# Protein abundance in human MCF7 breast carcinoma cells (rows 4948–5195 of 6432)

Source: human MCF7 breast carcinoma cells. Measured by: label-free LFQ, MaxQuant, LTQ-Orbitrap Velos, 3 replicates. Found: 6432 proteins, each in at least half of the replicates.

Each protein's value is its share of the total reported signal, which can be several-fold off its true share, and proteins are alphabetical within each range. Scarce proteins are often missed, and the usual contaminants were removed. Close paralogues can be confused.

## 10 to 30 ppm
Symbol,Name
AARSD1,Alanyl-tRNA editing protein Aarsd1
ABCA3,Phospholipid-transporting ATPase ABCA3
ABCB1,ATP-dependent translocase ABCB1
ABCB6,ATP-binding cassette sub-family B member 6
ABL1,Tyrosine-protein kinase ABL1
ACBD6,Acyl-CoA-binding domain-containing protein 6
ACP2,Lysosomal acid phosphatase
ACTR5,Actin-related protein 5
AKT1S1,Proline-rich AKT1 substrate 1
ALG11,"GDP-Man:Man(3)GlcNAc(2)-PP-Dol alpha-1,2-mannosyltransferase"
AMZ2,Archaemetzincin-2
AP3S1,AP-3 complex subunit sigma-1
ARFRP1,ADP-ribosylation factor-related protein 1
ARHGEF11,Rho guanine nucleotide exchange factor 11
ATM,Serine-protein kinase ATM
B3GALNT1,"UDP-GalNAc:beta-1,3-N-acetylgalactosaminyltransferase 1"
BEND3,BEN domain-containing protein 3
BET1,BET1 homolog
BIRC2,Baculoviral IAP repeat-containing protein 2
BMAL1,Basic helix-loop-helix ARNT-like protein 1
BOD1L1,Biorientation of chromosomes in cell division protein 1-like 1
BRAP,BRCA1-associated protein
BSDC1,BSD domain-containing protein 1
BTN1A1,Butyrophilin subfamily 1 member A1
C3orf33,Protein C3orf33
CADPS2,Calcium-dependent secretion activator 2
CD276,CD276 antigen
CDC20,Cell division cycle protein 20 homolog
CDC42EP1,Cdc42 effector protein 1
CDK6,Cyclin-dependent kinase 6
CDS2,Phosphatidate cytidylyltransferase 2
CENPU,Centromere protein U
CEP85,Centrosomal protein of 85 kDa
CERS6,Ceramide synthase 6
CHCHD2/CHCHD2P9,Coiled-coil-helix-coiled-coil-helix domain-containing protein 2
CHMP1A,Charged multivesicular body protein 1a
CHN1,N-chimaerin
CHRAC1,Chromatin accessibility complex protein 1
CNN1,Calponin-1
COA1,Cytochrome c oxidase assembly factor 1 homolog
COA6,Cytochrome c oxidase assembly factor 6 homolog
COX17,Cytochrome c oxidase copper chaperone
CTDP1,RNA polymerase II subunit A C-terminal domain phosphatase
CTDSPL2,CTD small phosphatase-like protein 2
CTH,Cystathionine gamma-lyase
CWC15,Spliceosome-associated protein CWC15 homolog
DDR1,Epithelial discoidin domain-containing receptor 1
DFFB,DNA fragmentation factor subunit beta
DHRS7B,Dehydrogenase/reductase SDR family member 7B
DIP2A,Disco-interacting protein 2 homolog A
DMXL1,DmX-like protein 1
DNAJC16,DnaJ homolog subfamily C member 16
DNMBP,Dynamin-binding protein
DOCK10,Dedicator of cytokinesis protein 10
DPP8,Dipeptidyl peptidase 8
DTNB,Dystrobrevin beta
ELOA,Elongin-A
EMC6,ER membrane protein complex subunit 6
EMSY,BRCA2-interacting transcriptional repressor EMSY
FAM83D,Protein FAM83D
FBH1,F-box DNA helicase 1
FCSK,L-fucose kinase
FGD3,"FYVE, RhoGEF and PH domain-containing protein 3"
FOXM1,Forkhead box protein M1
FTSJ1,tRNA (cytidine(32)/guanosine(34)-2'-O)-methyltransferase
GALNT1,Polypeptide N-acetylgalactosaminyltransferase 1
GEMIN2,Gem-associated protein 2
GEMIN6,Gem-associated protein 6
GEN1,Flap endonuclease GEN homolog 1
GGA3,ADP-ribosylation factor-binding protein GGA3
GGPS1,Geranylgeranyl pyrophosphate synthase
GLB1L2,Beta-galactosidase-1-like protein 2
GLE1,mRNA export factor GLE1
GNAI1,Guanine nucleotide-binding protein G(i) subunit alpha-1
GNPTG,N-acetylglucosamine-1-phosphotransferase subunit gamma
GOLM1,Golgi membrane protein 1
GOLM2,Protein GOLM2
GON4L,GON-4-like protein
GPATCH1,G patch domain-containing protein 1
GPATCH8,G patch domain-containing protein 8
GPR107,Protein GPR107
GRAMD4,GRAM domain-containing protein 4
GRB7,Growth factor receptor-bound protein 7
GRHL1,Grainyhead-like protein 1 homolog
GTF2H3,General transcription factor IIH subunit 3
HCFC2,Host cell factor 2
HDAC10,Polyamine deacetylase HDAC10
HECTD4,Probable E3 ubiquitin-protein ligase HECTD4
HOGA1,"4-hydroxy-2-oxoglutarate aldolase, mitochondrial"
HOMER2,Homer protein homolog 2
HPS5,BLOC-2 complex member HPS5
HSD3B7,3 beta-hydroxysteroid dehydrogenase type 7
IFT140,Intraflagellar transport protein 140 homolog
IFT172,Intraflagellar transport protein 172 homolog
IFT52,Intraflagellar transport protein 52 homolog
INTS15,Integrator complex subunit 15
IP6K1,Inositol hexakisphosphate kinase 1
IRAK4,Interleukin-1 receptor-associated kinase 4
KAT6A,Histone acetyltransferase KAT6A
KCTD5,BTB/POZ domain-containing protein KCTD5
KDM4A,Lysine-specific demethylase 4A
KDM6A,Lysine-specific demethylase 6A
KHNYN,Protein KHNYN
KIAA2013,Uncharacterized protein KIAA2013
KIDINS220,Kinase D-interacting substrate of 220 kDa
KMT2B,Histone-lysine N-methyltransferase 2B
LDAH,Lipid droplet-associated hydrolase
LENG8,Leukocyte receptor cluster member 8
LMBR1,Limb region 1 protein homolog
LONRF2,LON peptidase N-terminal domain and RING finger protein 2
LPCAT4,Lysophospholipid acyltransferase LPCAT4
LPIN2,Phosphatidate phosphatase LPIN2
LRRC57,Leucine-rich repeat-containing protein 57
MAP3K20,Mitogen-activated protein kinase kinase kinase 20
MEAF6,Chromatin modification-related protein MEAF6
MED22,Mediator of RNA polymerase II transcription subunit 22
MED29,Mediator of RNA polymerase II transcription subunit 29
METTL6,tRNA N(3)-cytidine methyltransferase METTL6
MIB1,E3 ubiquitin-protein ligase MIB1
MICALL2,MICAL-like protein 2
MIEN1,Migration and invasion enhancer 1
MIGA2,Mitoguardin 2
MLST8,Target of rapamycin complex subunit LST8
MPDZ,Multiple PDZ domain protein
MPZL1,Myelin protein zero-like protein 1
MRPS18C,Small ribosomal subunit protein bS18m
MRS2,"Magnesium transporter MRS2 homolog, mitochondrial"
MTA3,Metastasis-associated protein MTA3
MTCL1,Microtubule cross-linking factor 1
MTG2,Mitochondrial ribosome-associated GTPase 2
MTMR2,"Phosphatidylinositol-3,5-bisphosphate 3-phosphatase MTMR2"
MYO15B,Unconventional myosin-XVB
N4BP2L2,NEDD4-binding protein 2-like 2
NAF1,H/ACA ribonucleoprotein complex non-core subunit NAF1
NBEAL1,Neurobeachin-like protein 1
NDUFA4L2,NADH dehydrogenase [ubiquinone] 1 alpha subcomplex subunit 4-like 2
NEDD4L,E3 ubiquitin-protein ligase NEDD4-like
NFAT5,Nuclear factor of activated T-cells 5
NFX1,Transcriptional repressor NF-X1
NFYC,Nuclear transcription factor Y subunit gamma
NGLY1,Peptide-N(4)-(N-acetyl-beta-glucosaminyl)asparagine amidase
NSD3,Histone-lysine N-methyltransferase NSD3
ORMDL2,ORM1-like protein 2
PAAF1,Proteasomal ATPase-associated factor 1
PARP12,Protein mono-ADP-ribosyltransferase PARP12
PCBD2,Pterin-4-alpha-carbinolamine dehydratase 2
PDCD7,Programmed cell death protein 7
PDCL,Phosducin-like protein
PDZD11,PDZ domain-containing protein 11
PFDN1,Prefoldin subunit 1
PFKFB3,"6-phosphofructo-2-kinase/fructose-2,6-bisphosphatase 3"
PGPEP1,Pyroglutamyl-peptidase 1
PHYH,"Phytanoyl-CoA dioxygenase, peroxisomal"
PIGO,"GPI ethanolamine phosphate transferase 3, catalytic subunit"
PIK3C3,Phosphatidylinositol 3-kinase catalytic subunit type 3
PLCH1,"1-phosphatidylinositol 4,5-bisphosphate phosphodiesterase eta-1"
PLEKHA7,Pleckstrin homology domain-containing family A member 7
PLP2,Proteolipid protein 2
PMM1,Phosphomannomutase 1
POMGNT1,"Protein O-linked-mannose beta-1,2-N-acetylglucosaminyltransferase 1"
POMT1,Protein O-mannosyl-transferase 1
PPP1R18,Phostensin
PPP1R3D,Protein phosphatase 1 regulatory subunit 3D
PPT2,Lysosomal thioesterase PPT2
PRCP,Lysosomal Pro-X carboxypeptidase
PRR14L,Protein PRR14L
PSME3IP1,PSME3-interacting protein
PTER,N-acetyltaurine hydrolase
PXK,PX domain-containing protein kinase-like protein
R3HDM4,R3H domain-containing protein 4
RAD17,Cell cycle checkpoint protein RAD17
RAMAC,RNA guanine-N7 methyltransferase activating subunit
RB1CC1,RB1-inducible coiled-coil protein 1
RBL2,Retinoblastoma-like protein 2
RBMX2,"RNA-binding motif protein, X-linked 2"
RBMXL1,"RNA binding motif protein, X-linked-like-1"
RBX1,E3 ubiquitin-protein ligase RBX1
RETREG2,Reticulophagy regulator 2
RGL2,Ral guanine nucleotide dissociation stimulator-like 2
RICTOR,Rapamycin-insensitive companion of mTOR
RINT1,RAD50-interacting protein 1
RNF149,E3 ubiquitin-protein ligase RNF149
RNF31,E3 ubiquitin-protein ligase RNF31
RNPC3,RNA-binding region-containing protein 3
RPS19BP1,Active regulator of SIRT1
RPS6KB2,Ribosomal protein S6 kinase beta-2
RSPRY1,RING finger and SPRY domain-containing protein 1
SARAF,Store-operated calcium entry-associated regulatory factor
SCO2,"Protein SCO2 homolog, mitochondrial"
SEC14L2,SEC14-like protein 2
SENP7,Sentrin-specific protease 7
SFR1,Swi5-dependent recombination DNA repair protein 1 homolog
SH3BP4,SH3 domain-binding protein 4
SIGIRR,Single Ig IL-1-related receptor
SIRT2,NAD-dependent protein deacetylase sirtuin-2
SKA3,Spindle and kinetochore-associated protein 3
SLC27A1,Long-chain fatty acid transport protein 1
SLC67A1,Solute carrier family 67 member A1
SLC9A6,Sodium/hydrogen exchanger 6
SMIM12,Small integral membrane protein 12
SNIP1,Smad nuclear-interacting protein 1
SNX30,Sorting nexin-30
SP1,Transcription factor Sp1
SP3,Transcription factor Sp3
SPAST,Spastin
SPATA20,Spermatogenesis-associated protein 20
SSNA1,Microtubule nucleation factor SSNA1
STX12,Syntaxin-12
STXBP5,Syntaxin-binding protein 5
SUPT7L,STAGA complex 65 subunit gamma
SV2A,Synaptic vesicle glycoprotein 2A
TADA3,Transcriptional adapter 3
TANC1,Protein TANC1
TANC2,Protein TANC2
TARBP2,RISC-loading complex subunit TARBP2
TAX1BP1,Tax1-binding protein 1
TBC1D2B,TBC1 domain family member 2B
TDP2,Tyrosyl-DNA phosphodiesterase 2
TJP3,Tight junction protein ZO-3
TM2D3,TM2 domain-containing protein 3
TMEM120A,Transmembrane protein 120A
TMEM245,Transmembrane protein 245
TMEM39A,Transmembrane protein 39A
TNFRSF10A,Tumor necrosis factor receptor superfamily member 10A
TNIP1,TNFAIP3-interacting protein 1
TRAPPC6B,Trafficking protein particle complex subunit 6B
TRIAP1,TP53-regulated inhibitor of apoptosis 1
TRMT61A,tRNA (adenine(58)-N(1))-methyltransferase catalytic subunit TRMT61A
TRMU,Mitochondrial tRNA-specific 2-thiouridylase 1
TTF1,Transcription termination factor 1
TUBGCP6,Gamma-tubulin complex component 6
UBE2R2,Ubiquitin-conjugating enzyme E2 R2
UBE3B,Ubiquitin-protein ligase E3B
ULK3,Serine/threonine-protein kinase ULK3
USP6NL,USP6 N-terminal-like protein
WASF2,Actin-binding protein WASF2
WDR48,WD repeat-containing protein 48
WDR73,Integrator complex assembly factor WDR73
XYLT2,Xylosyltransferase 2
YBEY,Endoribonuclease YbeY
YRDC,Threonylcarbamoyl-AMP synthase
ZBTB40,Zinc finger and BTB domain-containing protein 40
ZBTB8OS,Protein archease
ZC3H3,Zinc finger CCCH domain-containing protein 3
ZNF768,Zinc finger protein 768
ZNFX1,NFX1-type zinc finger-containing protein 1
ZNHIT1,Zinc finger HIT domain-containing protein 1
ZNRF1,E3 ubiquitin-protein ligase ZNRF1